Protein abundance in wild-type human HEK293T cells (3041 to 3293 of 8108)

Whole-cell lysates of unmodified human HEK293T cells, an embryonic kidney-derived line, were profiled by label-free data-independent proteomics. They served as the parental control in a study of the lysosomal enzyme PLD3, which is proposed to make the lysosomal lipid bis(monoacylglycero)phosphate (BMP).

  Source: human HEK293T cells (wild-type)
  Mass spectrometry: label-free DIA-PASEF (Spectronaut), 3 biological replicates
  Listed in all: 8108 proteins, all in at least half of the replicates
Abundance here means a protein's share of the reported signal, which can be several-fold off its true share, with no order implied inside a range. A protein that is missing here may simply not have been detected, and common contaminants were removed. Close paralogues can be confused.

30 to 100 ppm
Uncharacterized protein (A0A4D5RA83); Mth938 domain-containing protein (AAMDC) [Q9H7C9]; ATP-binding cassette sub-family C member 4 (ABCC4) [O15439]; ATP-binding cassette sub-family F member 3 (ABCF3) [Q9NUQ8]; Acyl-coenzyme A thioesterase 2, mitochondrial (ACOT2) [P49753]; Beta-adducin (ADD2) [P35612]; A-kinase anchor protein 9 (AKAP9) [Q99996]; AKT-interacting protein (AKTIP) [Q9H8T0]; Ankyrin repeat and sterile alpha motif domain containing 1A (ANKS1A) [A0A3B3ISP1]; AP-3 complex subunit mu-2 (AP3M2) [P53677]; Serine/threonine-protein kinase A-Raf (ARAF) [P10398]; Armadillo repeat-containing protein 1 (ARMC1) [Q9NVT9]; Actin-related protein 2/3 complex subunit 5-like protein (ARPC5L) [Q9BPX5]; ASNSD1 upstream open reading frame protein (ASDURF) [L0R819]; Histone chaperone ASF1B (ASF1B) [Q9NVP2]; Activating transcription factor 7-interacting protein 1 (ATF7IP) [Q6VMQ6]; Autophagy-related protein 9A (ATG9A) [Q7Z3C6]; Atlastin-2 (ATL2) [Q8NHH9]; V-type proton ATPase 116 kDa subunit a 2 (ATP6V0A2) [Q9Y487]; Serine hydroxymethyltransferase (B4DJ63); BPTF-associated chromatin complex component 1 (BACC1) [Q8IXM2]; 2-oxoisovalerate dehydrogenase subunit beta, mitochondrial (BCKDHB) [P21953]; BEN domain-containing protein 3 (BEND3) [Q5T5X7]; Biogenesis of lysosome-related organelles complex 1 subunit 6 (BLOC1S6) [Q9UL45]; BLOC-1-related complex subunit 5 (BORCS5) [Q969J3]; Complement C3 (C3) [P01024]; Uncharacterized protein C3orf38 (C3orf38) [Q5JPI3]; Caspase activity and apoptosis inhibitor 1 (CAAP1) [Q9H8G2].
Calcium/calmodulin-dependent protein kinase type 1 (CAMK1) [Q14012]; CD276 antigen (CD276) [Q5ZPR3]; Cell division cycle protein 16 homolog (CDC16) [Q13042]; Ubiquitin-conjugating enzyme E2 R1 (CDC34) [P49427]; Serine/threonine-protein kinase MRCK alpha (CDC42BPA) [Q5VT25]; non-specific serine/threonine protein kinase (CDC42BPB) [H0YLY0]; Cyclin-dependent kinase 7 (CDK7) [P50613]; CDKN2A-interacting protein (CDKN2AIP) [Q9NXV6]; Centromere protein V (CENPV) [Q7Z7K6]; Centrosomal protein 43 (CEP43) [O95684]; Chitinase domain-containing protein 1 (CHID1) [Q9BWS9]; Rab proteins geranylgeranyltransferase component A 2 (CHML) [P26374]; Charged multivesicular body protein 1a (CHMP1A) [Q9HD42]; Charged multivesicular body protein 3 (CHMP3) [Q9Y3E7]; Creatine kinase M-type (CKM) [P06732]; Protein CLEC16A (CLEC16A) [Q2KHT3]; Cytochrome c oxidase assembly factor 7 (COA7) [Q96BR5]; COMMD3-BMI1 readthrough (COMMD3-BMI1) [R4GMX3]; COMM domain-containing protein 6 (COMMD6) [Q7Z4G1]; COMM domain-containing protein 8 (COMMD8) [Q9NX08]; C-terminal-binding protein 1 (CTBP1) [Q13363]; CTTNBP2 N-terminal-like protein (CTTNBP2NL) [Q9P2B4]; Copper homeostasis protein cutC homolog (CUTC) [Q9NTM9]; mRNA-decapping enzyme 1A (DCP1A) [Q9NPI6]; DDRGK domain-containing protein 1 (DDRGK1) [Q96HY6]; DNA fragmentation factor subunit beta (DFFB) [O76075]; Dehydrogenase/reductase SDR family member 4 (DHRS4) [Q9BTZ2]; Putative ATP-dependent RNA helicase DHX57 (DHX57) [Q6P158].
Dolichol-phosphate mannosyltransferase subunit 1 (DPM1) [O60762]; Selenocysteine-specific elongation factor (EEFSEC) [P57772]; Elongation factor-like GTPase 1 (EFL1) [Q7Z2Z2]; Egl nine homolog 1 (EGLN1) [Q9GZT9]; Histone-lysine N-methyltransferase EHMT1 (EHMT1) [Q9H9B1]; Eukaryotic initiation factor 4A-II (EIF4A2) [Q14240]; Epiplakin (EPPK1) [P58107]; General transcription and DNA repair factor IIH helicase subunit XPD (ERCC2) [P18074]; DNA repair endonuclease XPF (ERCC4) [Q92889]; Exocyst complex component 1 (EXOC1) [Q9NV70]; Exocyst complex component 3 (EXOC3) [O60645]; Junctional adhesion molecule A (F11R) [Q9Y624]; FAS-associated death domain protein (FADD) [Q13158]; FAST kinase domain-containing protein 5, mitochondrial (FASTKD5) [Q7L8L6]; FK506-binding protein 15 (FKBP15) [Q5T1M5]; PIH1 domain-containing protein 1 (FLJ20643) [A0A024QZE9]; Protein FRG1 (FRG1) [Q14331]; Putative tRNA (cytidine(32)/guanosine(34)-2'-O)-methyltransferase (FTSJ1) [A0A0S2Z5C9]; Glutaryl-CoA dehydrogenase, mitochondrial (GCDH) [Q92947]; Geranylgeranyl pyrophosphate synthase (GGPS1) [O95749]; Glycerol kinase (GK) [P32189]; Glycine dehydrogenase (decarboxylating), mitochondrial (GLDC) [P23378]; Guanine nucleotide-binding protein G(q) subunit alpha (GNAQ) [P50148]; Guanine nucleotide-binding protein G(I)/G(S)/G(O) subunit gamma-5 (GNG5) [P63218]; Guanine nucleotide-binding protein-like 3-like protein (GNL3L) [Q9NVN8]; Golgi phosphoprotein 3 (GOLPH3) [Q9H4A6]; GPALPP motifs-containing protein 1 (GPALPP1) [Q8IXQ4]; Glycerophosphocholine phosphodiesterase GPCPD1 (GPCPD1) [Q9NPB8].
GPN-loop GTPase 3 (GPN3) [Q9UHW5]; G-protein coupled receptor-associated sorting protein 2 (GPRASP2) [Q96D09]; GrpE protein homolog 2, mitochondrial (GRPEL2) [Q8TAA5]; Histidine--tRNA ligase, mitochondrial (HARS2) [P49590]; HCLS1-associated protein X-1 (HAX1) [O00165]; Hepatoma-derived growth factor-related protein 3 (HDGFL3) [Q9Y3E1]; Protein HEXIM1 (HEXIM1) [O94992]; Huntingtin-interacting protein 1 (HIP1) [O00291]; Protein Hook homolog 3 (HOOK3) [Q86VS8]; Heat shock factor protein 1 (HSF1) [Q00613]; Heat shock-related 70 kDa protein 2 (HSPA2) [P54652]; Inhibitor of nuclear factor kappa B kinase regulatory subunit gamma (IKBKG) [C9J2V2]; Integrator complex subunit 1 (INTS1) [Q8N201]; Integrator complex subunit 14 (INTS14) [Q96SY0]; Integrator complex subunit 7 (INTS7) [Q9NVH2]; IQ calmodulin-binding motif-containing protein 1 (IQCB1) [Q15051]; Interleukin-1 receptor-associated kinase 1 (IRAK1) [P51617]; Intersectin-1 (ITSN1) [Q15811]; Katanin p60 ATPase-containing subunit A1 (KATNA1) [O75449]; Katanin p80 WD40 repeat-containing subunit B1 (KATNB1) [Q9BVA0]; KH RNA binding domain containing, signal transduction associated 3 (KHDRBS3) [A0A994J7I5]; Chromosome-associated kinesin KIF4A (KIF4A) [O95239]; Lipoma-preferred partner (LPP) [Q93052]; E3 ubiquitin-protein ligase LRSAM1 (LRSAM1) [Q6UWE0]; E3 ubiquitin-protein ligase listerin (LTN1) [O94822]; Lysophospholipase-like protein 1 (LYPLAL1) [Q5VWZ2]; Core histone macro-H2A.1 (MACROH2A1) [O75367]; Core histone macro-H2A.2 (MACROH2A2) [Q9P0M6].
MAD2L1-binding protein (MAD2L1BP) [Q15013]; Dual specificity mitogen-activated protein kinase kinase 1 (MAP2K1) [Q02750]; Dual specificity mitogen-activated protein kinase kinase 3 (MAP2K3) [P46734]; Mitogen-activated protein kinase kinase kinase 7 (MAP3K7) [O43318]; MAP kinase-activated protein kinase 3 (MAPKAPK3) [Q16644]; Muscleblind-like protein 1 (MBNL1) [Q9NR56]; Germinal-center associated nuclear protein (MCM3AP) [O60318]; Male-enhanced antigen 1 (MEA1) [A0A2R8Y7W8]; Enoyl-[acyl-carrier-protein] reductase, mitochondrial (MECR) [Q9BV79]; Mediator of RNA polymerase II transcription subunit 19 (MED19) [A0JLT2]; Transport and Golgi organization protein 1 homolog (MIA3) [Q5JRA6]; Proliferation marker protein Ki-67 (MKI67) [P46013]; Molybdopterin synthase catalytic subunit (MOCS2) [O96007]; MORC family CW-type zinc finger protein 3 (MORC3) [Q14149]; Large ribosomal subunit protein uL23m (MRPL23) [Q16540]; Large ribosomal subunit protein uL3m (MRPL3) [P09001]; Small ribosomal subunit protein uS12m (MRPS12) [O15235]; Myocardin-related transcription factor B (MRTFB) [Q9ULH7]; Metastasis-associated protein MTA3 (MTA3) [Q9BTC8]; Mitochondrial amidoxime-reducing component 1 (MTARC1) [Q5VT66]; Mevalonate kinase (MVK) [Q03426]; Unconventional myosin-Va (MYO5A) [Q9Y4I1]; N-alpha-acetyltransferase 38, NatC auxiliary subunit (NAA38) [Q9BRA0]; Nucleus accumbens-associated protein 1 (NACC1) [Q96RE7]; NADH dehydrogenase [ubiquinone] iron-sulfur protein 5 (NDUFS5) [O43920]; Ubiquitin-like protein NEDD8 (NEDD8) [Q15843]; Nucleolus and neural progenitor protein (NEPRO) [Q6NW34]; Cysteine desulfurase (NFS1) [Q9Y697].
NHS-like protein 1 (NHSL1) [Q5SYE7]; Nucleolar protein 10 (NOL10) [Q9BSC4]; BOS complex subunit NOMO2 (NOMO2) [Q5JPE7]; 28S rRNA (cytosine-C(5))-methyltransferase (NSUN5) [Q96P11]; Endonuclease III-like protein 1 (NTHL1) [P78549]; Nucleotide triphosphate diphosphatase NUDT15 (NUDT15) [Q9NV35]; FMR1-interacting protein NUFIP2 (NUFIP2) [Q7Z417]; OCIA domain-containing protein 1 (OCIAD1) [Q9NX40]; Inositol polyphosphate 5-phosphatase OCRL (OCRL) [Q01968]; Dynamin-like GTPase OPA1, mitochondrial (OPA1) [O60313]; Oxysterol-binding protein-related protein 1 (OSBPL1A) [Q9BXW6]; Deubiquitinase OTUD6B (OTUD6B) [Q8N6M0]; Prolyl 3-hydroxylase 1 (P3H1) [Q32P28]; Paralemmin-1 (PALM) [O75781]; 4'-phosphopantetheine phosphatase (PANK4) [Q9NVE7]; Protein PAT1 homolog 1 (PATL1) [Q86TB9]; Propionyl-CoA carboxylase beta chain, mitochondrial (PCCB) [P05166]; Pericentriolar material 1 protein (PCM1) [Q15154]; Prenylcysteine oxidase 1 (PCYOX1) [Q9UHG3]; p53 and DNA damage-regulated protein 1 (PDRG1) [Q9NUG6]; PHD finger protein 3 (PHF3) [Q92576]; Phosphatidylinositol 4-kinase beta (PI4KB) [Q9UBF8]; Phosphatidylinositol 4-phosphate 3-kinase C2 domain-containing subunit alpha (PIK3C2A) [O00443]; Cytosolic phospholipase A2 (PLA2G4A) [P47712]; DNA polymerase epsilon catalytic subunit A (POLE) [Q07864]; DNA polymerase subunit gamma-1 (POLG) [P54098]; DNA-directed RNA polymerase I subunit RPA43 (POLR1F) [Q3B726]; RING-type E3 ubiquitin-protein ligase PPIL2 (PPIL2) [Q13356].
Protein phosphatase 3 regulatory subunit B, alpha (PPP3R1) [F6U1T9]; Lysosomal Pro-X carboxypeptidase (PRCP) [P42785]; Prolyl endopeptidase-like (PREPL) [Q4J6C6]; cAMP-dependent protein kinase type II-beta regulatory subunit (PRKAR2B) [P31323]; Polypyrimidine tract-binding protein 2 (PTBP2) [Q9UKA9]; Securin (PTTG1/PTTG2) [O95997]; Dihydropyrimidinase-like 2 (Q86U75); CTCL tumor antigen HD-CL-08 (Q8IUB0); Ras-related protein Rab-35 (RAB35) [Q15286]; Ras-related protein Rab-6B (RAB6B) [Q9NRW1]; RAB GTPase activating protein 1 like (RABGAP1L) [A0A804HKD7]; RPA-related protein RADX (RADX) [Q6NSI4]; Ras-related protein Rap-2b (RAP2B) [P61225]; Ribonucleoprotein PTB-binding 2 (RAVER2) [Q9HCJ3]; RNA-binding protein 33 (RBM33) [Q96EV2]; DNA-binding protein RFX5 (RFX5) [P48382]; GTP-binding protein Rheb (RHEB) [Q15382]; RNA ligase 1 (RLIG1) [Q8N999]; Regulator of microtubule dynamics protein 1 (RMDN1) [Q96DB5]; Ribonuclease H2 subunit B (RNASEH2B) [Q5TBB1]; E3 ubiquitin-protein ligase RNF25 (RNF25) [Q96BH1]; Ribosomal protein S6 kinase beta-1 (RPS6KB1) [P23443]; Ribosomal protein S6 kinase beta-2 (RPS6KB2) [Q9UBS0]; Pseudouridylate synthase RPUSD2 (RPUSD2) [Q8IZ73]; Ras-related GTP-binding protein C (RRAGC) [Q9HB90]; Small COPII coat GTPase SAR1B (SAR1B) [Q9Y6B6]; Protein SCAF11 (SCAF11) [Q99590]; Secernin-2 (SCRN2) [Q96FV2].
Sideroflexin-2 (SFXN2) [Q96NB2]; SH3KBP1-binding protein 1 (SHKBP1) [Q8TBC3]; Sodium bicarbonate cotransporter 3 (SLC4A7) [Q9Y6M7]; Mothers against decapentaplegic homolog 3 (SMAD3) [P84022]; SWI/SNF complex subunit SMARCC2 (SMARCC2) [Q8TAQ2]; Protein Spindly (SPDL1) [Q96EA4]; Spindle and centriole-associated protein 1 (SPICE1) [Q8N0Z3]; Protein spinster homolog 1 (SPNS1) [Q9H2V7]; Serine arginine-rich pre-mRNA splicing factor SR-A1, isoform CRA_a (SR-A1) [A0A024QZH6]; SLIT-ROBO Rho GTPase-activating protein 2 (SRGAP2) [O75044]; Striatin-interacting protein 1 (STRIP1) [Q5VSL9]; Striatin-4 (STRN4) [Q9NRL3]; Syntaxin-4 (STX4) [Q12846]; Deoxyribonuclease TATDN1 (TATDN1) [Q6P1N9]; Serine/threonine-protein kinase TBK1 (TBK1) [Q9UHD2]; Ribosome quality control complex subunit TCF25 (TCF25) [Q9BQ70]; Tudor domain-containing protein 3 (TDRD3) [Q9H7E2]; Transforming growth factor-beta receptor-associated protein 1 (TGFBRAP1) [Q8WUH2]; Thiamine-triphosphatase (THTPA) [Q9BU02]; Mitochondrial import inner membrane translocase subunit Tim10 (TIMM10) [P62072]; Mitochondrial import inner membrane translocase subunit Tim17-B (TIMM17B) [O60830]; Mitochondrial import inner membrane translocase subunit Tim23 (TIMM23) [O14925]; Transmembrane emp24 domain-containing protein 9 (TMED9) [Q9BVK6]; Transmembrane protein 65 (TMEM65) [Q6PI78]; Target of EGR1 protein 1 (TOE1) [Q96GM8]; Mitochondrial import receptor subunit TOM7 homolog (TOMM7) [Q9P0U1]; EKC/KEOPS complex subunit TP53RK (TP53RK) [Q96S44]; Tropomyosin alpha-1 chain (TPM1) [P09493].
TNF receptor-associated factor 2 (TRAF2) [Q12933]; Trafficking protein particle complex subunit 1 (TRAPPC1) [Q9Y5R8]; E3 ubiquitin-protein ligase TRIM65 (TRIM65) [Q6PJ69]; Thiosulfate sulfurtransferase (TST) [Q16762]; Tetratricopeptide repeat protein 19, mitochondrial (TTC19) [Q6DKK2]; Tetratricopeptide repeat protein 38 (TTC38) [Q5R3I4]; Ubiquitin-conjugating enzyme E2 Q1 (UBE2Q1) [Q7Z7E8]; Uridine-cytidine kinase 1 (UCK1) [Q9HA47]; BRCA1-A complex subunit RAP80 (UIMC1) [Q96RL1]; Protein unc-119 homolog B (UNC119B) [A6NIH7]; Uracil-DNA glycosylase (UNG) [P13051]; RING finger protein unkempt homolog (UNK) [Q9C0B0]; Ubiquitin carboxyl-terminal hydrolase 4 (USP4) [Q13107]; Vacuolar protein sorting-associated protein 18 homolog (VPS18) [Q9P253]; Vacuolar protein sorting-associated protein 26C (VPS26C) [O14972]; Vacuolar protein sorting-associated protein 33B (VPS33B) [Q9H267]; Vam6/Vps39-like protein (VPS39) [Q96JC1]; Vacuolar protein sorting-associated protein 4B (VPS4B) [O75351]; Vacuolar protein sorting-associated protein 8 homolog (VPS8) [Q8N3P4]; Tryptophan--tRNA ligase, mitochondrial (WARS2) [Q9UGM6]; WD repeat and FYVE domain-containing protein 1 (WDFY1) [Q8IWB7]; WD repeat-containing protein 70 (WDR70) [Q9NW82]; WD repeat-containing protein 91 (WDR91) [A4D1P6]; Telomerase Cajal body protein 1 (WRAP53) [Q9BUR4]; DNA repair protein XRCC4 (XRCC4) [Q13426]; Splicing factor YJU2 (YJU2) [Q9BW85]; Zinc finger CCCH-type containing 13 (ZC3H13) [A0A7I2V4I5]; Zinc finger CCCH domain-containing protein 7B (ZC3H7B) [Q9UGR2].
ZW10 interactor, isoform CRA_b (ZWINT) [A0A024QZN5].